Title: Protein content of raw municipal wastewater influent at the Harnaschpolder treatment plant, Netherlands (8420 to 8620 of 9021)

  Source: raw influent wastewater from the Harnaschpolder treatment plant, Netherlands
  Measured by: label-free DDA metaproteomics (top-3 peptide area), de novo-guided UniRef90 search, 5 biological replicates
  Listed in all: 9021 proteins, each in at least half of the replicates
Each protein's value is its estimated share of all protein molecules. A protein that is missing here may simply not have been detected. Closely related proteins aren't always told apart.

  MG293_004668, Carbamoyl-phosphate synthase 1 from Ovis ammon: 1.8 ppm
  UniRef90_UPI00129229AA, catechol 2 3-dioxygenase: 1.8 ppm
  dnaK, Chaperone protein DnaK from Noviherbaspirillum autotrophicum: 1.8 ppm
  UniRef90_UPI0022B9AB7F, glutamate synthase large subunit: 1.8 ppm
  ppdK, Pyruvate phosphate dikinase from [Clostridium] leptum: 1.8 ppm
  prs, ribose-phosphate diphosphokinase from Bacteroides fragilis: 1.8 ppm
  braC8, Leucine- isoleucine- valine- threonine- and alanine-binding protein from Hydrogenophaga pseudoflava: 1.8 ppm
  A0A147HE09, Large ribosomal subunit protein uL22: 1.8 ppm
  B0180_09495, OmpA-like domain-containing protein from Moraxella canis: 1.8 ppm
  UniRef90_UPI002BFB2408, porin: 1.8 ppm
  gap, Glyceraldehyde-3-phosphate dehydrogenase from Denitrobaculum tricleocarpae: 1.8 ppm
  UniRef90_UPI0026253492, argininosuccinate lyase: 1.8 ppm
  UniRef90_UPI002C85D861, argininosuccinate lyase: 1.8 ppm
  W5NPN4, Heat shock cognate 71 kDa protein: 1.8 ppm
  HSPA8, Heat shock cognate 71 kDa protein from Homo sapiens: 1.8 ppm
  MG293_012549, Heat shock cognate 71 kDa protein from Ovis ammon: 1.8 ppm
  Q96K68, cDNA FLJ14473 fis clone MAMMA1001080 highly similar to Homo sapiens SNC73 protein (SNC73) mRNA from Homo sapiens: 1.8 ppm
  hfq, RNA-binding protein Hfq from Candidatus Gullanella endobia: 1.8 ppm
  gap, Glyceraldehyde-3-phosphate dehydrogenase from Candidatus Pristimantibacillus lignocellulolyticus: 1.8 ppm
  gyrB, DNA gyrase subunit B from Acinetobacter bohemicus: 1.8 ppm
  DFR44_10195, Aconitate hydratase B from Hydromonas duriensis: 1.8 ppm
  UniRef100_UPI00112F453F, elongation factor G: 1.8 ppm
  UniRef90_UPI001F10D3C3, flagellin: 1.8 ppm
  UniRef90_UPI001C5ABF37, antibiotic biosynthesis monooxygenase: 1.8 ppm
  rplB, Large ribosomal subunit protein uL2 from Verminephrobacter eiseniae: 1.8 ppm
  Acav_0884, Porin from Paracidovorax avenae: 1.8 ppm
  Aave_0932, Porin Gram-negative type from Paracidovorax citrulli: 1.8 ppm
  TNNI2, Troponin I, fast skeletal muscle from Homo sapiens: 1.8 ppm
  JEQ12_011382, Troponin I fast skeletal muscle from Ovis aries: 1.8 ppm
  MG293_020122, Troponin I, cardiac muscle from Ovis ammon: 1.8 ppm
  W5P118, Troponin I fast skeletal muscle: 1.8 ppm
  UniRef90_UPI001A9A7238, troponin I fast skeletal muscle isoform X1: 1.8 ppm
  UniRef90_UPI000699BCE5, nitrate reductase catalytic subunit NapA: 1.8 ppm
  H0Q1X7, Nitrous-oxide reductase: 1.8 ppm
  PKT9, Glutelin from Elaeis guineensis: 1.7 ppm
  UniRef90_UPI00143ACC4B, pyruvate:ferredoxin (flavodoxin) oxidoreductase: 1.7 ppm
  FYJ75_11970, ABC transporter substrate-binding protein from Roseburia porci: 1.7 ppm
  UniRef100_UPI0028409DB2, phosphoenolpyruvate carboxykinase (ATP): 1.7 ppm
  UniRef90_UPI0018785465, porin: 1.7 ppm
  UniRef90_UPI002B05D0A8, 50S ribosomal protein L7/L12: 1.7 ppm
  A0A290ZMH1, Acyl-CoA dehydrogenase: 1.7 ppm
  A0A4Q1A6C5, Cysteine synthase: 1.7 ppm
  UniRef100_UPI0021B3EC31, flagellin: 1.7 ppm
  UniRef90_UPI0021B3EC31, flagellin: 1.7 ppm
  gap, Glyceraldehyde-3-phosphate dehydrogenase from Merdimmobilis hominis: 1.7 ppm
  UniRef90_UPI0025F0C89D, molecular chaperone DnaK: 1.7 ppm
  UniRef90_UPI00284E013A, molecular chaperone DnaK: 1.7 ppm
  UniRef90_UPI00307B54DD, Hsp70 family protein: 1.7 ppm
  R6UFL8, Chaperone protein DnaK: 1.7 ppm
  atpD, ATP synthase subunit beta from Paracidovorax citrulli: 1.7 ppm
  UniRef90_UPI0028F0AF91, molecular chaperone DnaK: 1.7 ppm
  argG, Argininosuccinate synthase from Trichococcus ilyis: 1.7 ppm
  A0A416G9Q0, Chaperonin GroEL: 1.7 ppm
  UniRef90_UPI001C440188, 50S ribosomal protein L3: 1.7 ppm
  UniRef90_UPI0019196780, hypothetical protein: 1.7 ppm
  UniRef90_UPI000C322794, outer membrane protein OmpA: 1.7 ppm
  A0A1I5H368, Small ribosomal subunit protein uS11: 1.7 ppm
  R7GF11, Elongation factor Tu: 1.7 ppm
  mcmA1, methylmalonyl-CoA mutase from Sphingobium indicum: 1.7 ppm
  A0A847BYI7, Hydroxylamine reductase: 1.7 ppm
  A0A416EL98, Glutamate dehydrogenase: 1.7 ppm
  CJ670_10345, Major outer membrane protein from Aliarcobacter cryaerophilus: 1.7 ppm
  RPE_4405, Pyruvate phosphate dikinase from Rhodopseudomonas palustris: 1.7 ppm
  purB, Adenylosuccinate lyase from Neptunitalea chrysea: 1.7 ppm
  pyk, Pyruvate kinase from Streptococcus suis: 1.7 ppm
  metK, S-adenosylmethionine synthase from Morganella psychrotolerans: 1.7 ppm
  metK, S-adenosylmethionine synthase from Providencia heimbachae: 1.7 ppm
  UniRef90_UPI00259016F9, hypothetical protein: 1.7 ppm
  A0A5C2G1E5, IGL c2979_light_IGKV4-1_IGKJ4 from Homo sapiens: 1.7 ppm
  A0A174AFX4, Aldehyde-alcohol dehydrogenase: 1.6 ppm
  rpsI, Small ribosomal subunit protein uS9 from Arcobacter caeni: 1.6 ppm
  tpiA, Triosephosphate isomerase from Streptomyces turgidiscabies: 1.6 ppm
  A6J80_09350, Porin from Paracoccus yeei: 1.6 ppm
  A0A2R3N2M3, Chemotaxis protein CheA: 1.6 ppm
  A0A8J7MMC9, Glutamate dehydrogenase: 1.6 ppm
  flgE2, Flagellar hook protein epsilonproteobacterial variant from Aliarcobacter trophiarum: 1.6 ppm
  UniRef90_UPI001932ECCF, flagellin: 1.6 ppm
  fusA, Elongation factor G from Ramlibacter monticola: 1.6 ppm
  ZEAMMB73_Zm00001d004855, Actin-7 from Zea mays: 1.6 ppm
  A0A7L8V4I5, Nitrate reductase: 1.6 ppm
  UniRef100_UPI00047A44DF, molecular chaperone DnaK: 1.6 ppm
  UniRef90_UPI00192AFB35, phosphopyruvate hydratase: 1.6 ppm
  A0A3C1H5T8, Large ribosomal subunit protein bL12: 1.6 ppm
  UniRef90_UPI0021F91F3E, Immunoglobulin heavy constant mu: 1.6 ppm
  UniRef90_UPI002B63C94B, TAT-dependent nitrous-oxide reductase: 1.6 ppm
  R7IZY3, Purine nucleoside phosphorylase: 1.6 ppm
  A0A9E2BTX5, 30S ribosomal protein S1: 1.6 ppm
  L195_g056384, Non-specific lipid-transfer protein from Trifolium pratense: 1.6 ppm
  CRV04_07245, Nitrite reductase from Candidatus Marinarcus aquaticus: 1.6 ppm
  A0A1J5C2A3, Elongation factor Tu: 1.6 ppm
  A0A1B3PN76, Acyl-CoA dehydrogenase: 1.6 ppm
  A0A927V179, NADH peroxidase: 1.6 ppm
  A0A241V9E5, DNA gyrase subunit A: 1.6 ppm
  UniRef90_UPI002FCBD1AB, DNA gyrase subunit A: 1.6 ppm
  A0A3B7PQZ4, DNA gyrase subunit A: 1.6 ppm
  gyrA, DNA gyrase subunit A from Acinetobacter stercoris: 1.6 ppm
  A0A5C7U8S9, Aconitate hydratase B: 1.6 ppm
  A0A416EJA7, Chaperone protein DnaK: 1.6 ppm
  LOC101504144, Basic 7S globulin-like from Cicer arietinum: 1.6 ppm
  carB, Carbamoylphosphate synthase large subunit from Aliarcobacter skirrowii: 1.6 ppm
  nifJ, Pyruvate:ferredoxin (Flavodoxin) oxidoreductase from Xylanibacter ruminicola: 1.6 ppm
  SAMN05444337_2655, 30S ribosomal protein S1 from Flavobacterium haoranii: 1.6 ppm
  A0A520H2C3, histidine kinase: 1.6 ppm
  LOC123087893, Uncharacterized protein from Triticum aestivum: 1.6 ppm
  BLL52_0017, Acetaldehyde dehydrogenase from Rhodoferax antarcticus: 1.6 ppm
  A0A0Q7FT22, Adenosylhomocysteinase: 1.6 ppm
  CP963_05285, FMN reductase from Arcobacter cloacae: 1.6 ppm
  FDK22_08905, NAD(P)H-dependent oxidoreductase from Arcobacter arenosus: 1.6 ppm
  I593_00017, Metallo-beta-lactamase domain-containing protein from Acinetobacter tandoii: 1.6 ppm
  pckA, Phosphoenolpyruvate carboxykinase (ATP) from Oribacterium parvum: 1.6 ppm
  PIGR, Polymeric immunoglobulin receptor from Homo sapiens: 1.6 ppm
  A0A240ADV3, Flagellin: 1.6 ppm
  sbpA_2, Multiple sugar-binding periplasmic protein sbpA from Blautia obeum: 1.6 ppm
  tufA_1, Elongation factor Tu from Candidatus Gullanella endobia: 1.6 ppm
  A0A928PE67, Elongation factor Tu: 1.6 ppm
  ribE, 6 7-dimethyl-8-ribityllumazine synthase from Aeromonas media: 1.6 ppm
  UniRef100_UPI000FA4C5D6, 6 7-dimethyl-8-ribityllumazine synthase: 1.6 ppm
  pta, Phosphate acetyltransferase from Phocaeicola vulgatus: 1.5 ppm
  UniRef90_UPI002E05142C, OmpA family protein: 1.5 ppm
  BEI59_06110, Tryptophanase from Eisenbergiella tayi: 1.5 ppm
  TCM_004458, Elongation factor Tu from Theobroma cacao: 1.5 ppm
  LPB137_07515, Ribosomal subunit interface protein from Poseidonibacter parvus: 1.5 ppm
  dnaK, Chaperone protein DnaK from Candidatus Blautia faecigallinarum: 1.5 ppm
  A0A6L6TQL9, S-layer homology domain-containing protein: 1.5 ppm
  leuA, 2-isopropylmalate synthase from Segatella copri: 1.5 ppm
  UniRef90_UPI001FB28397, LON peptidase substrate-binding domain-containing protein: 1.5 ppm
  N0AKG9, Elongation factor Tu: 1.5 ppm
  tkt, transketolase from Bifidobacterium adolescentis: 1.5 ppm
  A0A316Q6D1, Fructose-1 6-bisphosphate aldolase class II: 1.5 ppm
  gap, Glyceraldehyde-3-phosphate dehydrogenase from Phocaeicola vulgatus: 1.5 ppm
  pckA, Phosphoenolpyruvate carboxykinase (ATP) from Paenibacillus alvei: 1.5 ppm
  A0A1Y4CQQ4, Aspartate-semialdehyde dehydrogenase: 1.5 ppm
  UniRef90_UPI001FAF979B, fumarate hydratase: 1.5 ppm
  UniRef90_UPI002958A1D4, acetyl-CoA C-acetyltransferase: 1.5 ppm
  A0A3D1PNR8, Fructose-1 6-bisphosphate aldolase class II: 1.5 ppm
  UniRef90_UPI00191ACC07, outer membrane protein transport protein: 1.5 ppm
  A0A1Q6FT29, Phosphoenolpyruvate carboxykinase (ATP): 1.5 ppm
  R7QZF4, Rubrerythrin: 1.5 ppm
  UniRef90_UPI0027832C7A, F0F1 ATP synthase subunit beta: 1.5 ppm
  A0A7X9BTP7, Carbohydrate ABC transporter substrate-binding protein: 1.5 ppm
  A0A1C6C4G2, Phosphoenolpyruvate carboxykinase (ATP): 1.5 ppm
  A0A7X8ZPD1, Elongation factor Tu: 1.5 ppm
  UniRef90_UPI00165EBE3E, Dupilumab Fab heavy chain: 1.5 ppm
  P256_00345, Alkyl hydroperoxide reductase C from Acinetobacter nectaris: 1.5 ppm
  fucO, Lactaldehyde reductase from Bifidobacterium angulatum: 1.5 ppm
  UniRef90_UPI002CEA0AF1, porin: 1.5 ppm
  A0A927TZJ6, Glyceraldehyde-3-phosphate dehydrogenase: 1.5 ppm
  SUBVAR_04396, Electron transfer flavoprotein small subunit from Subdoligranulum variabile: 1.5 ppm
  UniRef100_UPI000306BA2F, maltoporin: 1.5 ppm
  rplB, Large ribosomal subunit protein uL2 from Streptomyces collinus: 1.5 ppm
  CRU91_06280, OmpA-like domain-containing protein from Aliarcobacter vitoriensis: 1.5 ppm
  tuf, Elongation factor Tu from Cytobacillus oceanisediminis: 1.5 ppm
  UniRef90_UPI00196BB212, ESPR-type extended signal peptide-containing protein: 1.5 ppm
  A0A6B1UDF0, Uncharacterized protein: 1.5 ppm
  A0A2G2Q948, Chaperone protein DnaK: 1.5 ppm
  A0A359MRV4, Phosphoglycerate kinase: 1.5 ppm
  A0A255SZJ6, Phosphoenolpyruvate carboxykinase (ATP): 1.5 ppm
  rpsK, Small ribosomal subunit protein uS11 from Lachnoclostridium phytofermentans: 1.5 ppm
  atpD, ATP synthase subunit beta from Permianibacter aggregans: 1.5 ppm
  UniRef90_UPI0021D69F0E, DH475 Fab light chain: 1.5 ppm
  A0A941V868, RNA-binding protein Hfq: 1.5 ppm
  PBR_0350, OmpA family protein from Segatella baroniae: 1.4 ppm
  A0A099BY20, Membrane protein: 1.4 ppm
  CCGE525_24385, Isocitrate lyase from Rhizobium jaguaris: 1.4 ppm
  nifJ_1, Pyruvate:ferredoxin oxidoreductase from Clostridium paraputrificum: 1.4 ppm
  rplL, Large ribosomal subunit protein bL12 from Ammoniphilus oxalaticus: 1.4 ppm
  A0A255SX16, SusC/RagA family protein: 1.4 ppm
  A0A1K1LNR4, TonB-linked outer membrane protein SusC/RagA family: 1.4 ppm
  ADJ77_01645, TonB-dependent receptor from Prevotella fusca: 1.4 ppm
  FYJ73_12025, SusC/RagA family TonB-linked outer membrane protein from Hallella mizrahii: 1.4 ppm
  A0A255THS9, SusC/RagA family protein: 1.4 ppm
  FYJ72_02125, SusC/RagA family TonB-linked outer membrane protein from Segatella copri: 1.4 ppm
  SAMN05216463_10920, TonB-linked outer membrane protein SusC/RagA family from Xylanibacter ruminicola: 1.4 ppm
  UniRef90_UPI000488E5FD, SusC/RagA family TonB-linked outer membrane protein: 1.4 ppm
  S6BGD6, IgG L chain from Homo sapiens: 1.4 ppm
  UniRef90_UPI00082713B7, flagellin Hag: 1.4 ppm
  rplK, Large ribosomal subunit protein uL11 from Subdoligranulum variabile: 1.4 ppm
  tuf, Elongation factor Tu from [Ruminococcus] torques: 1.4 ppm
  BHV80_18605, Peptidyl-prolyl cis-trans isomerase from Phocaeicola vulgatus: 1.4 ppm
  fusA, Elongation factor G from Clostridium fermenticellae: 1.4 ppm
  A0A1Q6HH78, Xylose isomerase: 1.4 ppm
  A0A930SGF3, Elongation factor G: 1.4 ppm
  UniRef100_UPI00067F9D91, glutamate--ammonia ligase: 1.4 ppm
  A0A1Y3S7J8, Large ribosomal subunit protein uL16: 1.4 ppm
  H8R02_07640, Branched-chain amino acid ABC transporter substrate-binding protein from Ramlibacter albus: 1.4 ppm
  A0A3B9MVS1, Acetyl-CoA acetyltransferase: 1.4 ppm
  F7D25_01400, RagB/SusD family nutrient uptake outer membrane protein from Segatella copri: 1.4 ppm
  A0A143G384, 3-oxoacyl-ACP reductase: 1.4 ppm
  A0A3B7QBM3, 3-oxoacyl-ACP reductase: 1.4 ppm
  GIX10_12425, 3-oxoacyl-ACP reductase from Acinetobacter faecalis: 1.4 ppm
  A0A7I0NPQ4, SusC/RagA family TonB-linked outer membrane protein: 1.4 ppm
  CELA3B, Chymotrypsin like elastase 3B from Coturnix japonica: 1.4 ppm
  pgk, Phosphoglycerate kinase from Kineothrix alysoides: 1.4 ppm
  rplE, Large ribosomal subunit protein uL5 from Hoylesella saccharolytica: 1.4 ppm
  rpoC, DNA-directed RNA polymerase subunit beta' from Acinetobacter baumannii: 1.4 ppm
  A0A241W2K6, Large ribosomal subunit protein uL6: 1.4 ppm
  A0A8J7CKF4, Large ribosomal subunit protein bL12: 1.4 ppm
  LOC101128494, Peptidase S1 domain-containing protein from Gorilla gorilla: 1.4 ppm
  UniRef90_UPI002728F980, branched-chain amino acid ABC transporter substrate-binding protein: 1.4 ppm
  A0A2U0TQ85, OOP family OmpA-OmpF porin: 1.4 ppm
  UniRef100_UPI0023AA5597, maltoporin: 1.4 ppm